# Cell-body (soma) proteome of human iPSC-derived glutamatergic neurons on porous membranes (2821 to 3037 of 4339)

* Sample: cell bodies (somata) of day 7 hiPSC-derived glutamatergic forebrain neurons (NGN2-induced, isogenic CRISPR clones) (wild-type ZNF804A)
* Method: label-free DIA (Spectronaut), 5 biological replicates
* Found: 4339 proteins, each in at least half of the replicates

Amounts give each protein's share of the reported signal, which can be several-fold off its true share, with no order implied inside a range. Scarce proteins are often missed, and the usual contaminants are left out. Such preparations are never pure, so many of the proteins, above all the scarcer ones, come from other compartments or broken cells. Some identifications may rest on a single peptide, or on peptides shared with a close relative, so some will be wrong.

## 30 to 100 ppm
* AAAS
* ABHD11
* ABR
* ACTG1
* AFAP1
* AKAP9
* ANKFY1
* ARFGEF3
* ARG1
* ARL2BP
* ASCC3
* BOD1L1
* C11orf68
* C2CD5
* CAMKK2
* CBS
* CCDC124
* CCNYL1
* CDC42
* CEBPZ
* CHMP6
* CINP
* CLN5
* CNN2
* COPS3
* CRTAP
* CRYZL1
* CSNK2A2
* CUL4A
* CWC22
* DHX29
* DIAPH1
* DPF3
* DPY30
* DVL3
* DYNC1I1
* EARS2
* EHMT1
* EMC4
* ERLEC1
* EXOSC7
* FAM117B
* FAM241B
* FAM3C
* FAM76B
* FARS2
* FHIP2A
* GAK
* GALNT1
* GEMIN5
* GGPS1
* GNAI1
* GTF2A1
* HIKESHI
* HMGCL
* HMGCR
* HMOX1
* HMOX2
* HSPBP1
* IGF1R
* IMPDH1
* INPP4A
* INTS11
* INTS3
* KATNAL1
* KDM5C
* LCOR
* LIG4
* LYPLA2
* MAB21L1
* MAPK8IP3
* MECP2
* MED1
* MFN2
* MORF4L2
* MRPL49
* MRPS17
* MRPS18B
* MVK
* MYBBP1A
* MYH3/MYH1/MYH2
* NAXD
* NCOA2
* NDUFS7
* NMNAT1
* NOL9
* NRM
* NUDCD2
* OLFM1
* OSBPL5
* P3H1
* PALM2AKAP2
* PCSK1N
* PDCD6
* PDCL
* PELO
* PES1
* PFDN1
* PFDN4
* PIP5K1C
* PLCL1
* PLCL2
* PLEKHA5
* PLXNA3
* PNKP
* PON2
* PTGR2
* PTK7
* QRICH1
* RANBP9
* RAPH1
* RIMS3
* RIOX1
* ROCK1
* ROGDI
* RPRD2
* RPS17
* RRM1
* RRP1
* SCAMP1
* SCAMP5
* SEC24B
* SEPTIN5
* SETD3
* SKIC3
* SLC1A4
* SLC25A29
* SLC25A36
* SLC27A4
* SLC4A1AP
* SLC7A1
* SLTM
* SNF8
* SPECC1L
* SRC
* SYNE2
* SYNM
* TARBP2
* TATDN1
* TBC1D23
* TBL3
* TBRG4
* TFCP2
* TGS1
* THOP1
* THY1
* TLN1
* TMEM192
* TMLHE
* TMOD3
* TRAF6
* TRIM33
* TSC22D2
* UBE2J1
* UNC13B
* UNC5C
* UQCRB
* VANGL2
* VKORC1L1
* VPS33B
* WDFY3
* XPNPEP3
* YIF1A
* ZC3H15
* ZC3H18
* ZCCHC17
* ZFYVE1
* ZFYVE19
* ZNF618

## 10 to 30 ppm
* ABHD6
* ABRAXAS2
* ACSS2
* ADGRL3
* ALKBH5
* ANKMY2
* CAPN7
* CDIPT
* COX20
* CTTNBP2NL
* DNPEP
* EMC7
* EML1
* FAM98A
* FSD1
* GFPT1
* GRK2
* MAGEA4
* MFSD10
* MOCS3
* MRPS34
* NCK1
* NIF3L1
* NPTX1
* PGAM2
* PPP2R5C
* PPP3R1
* PSMD10
* PTRHD1
* RABGAP1
* RET
* RIMOC1
* RMND1
* ROR2
* SIK3
* SIRT6
* SLC39A10
* SPAG17
* SPAG7
* SREK1
* SUMF2
* TIMM23
* TOMM22
* TSC22D1
* UBE2G2
* USP24
* WIPF2
* XKR7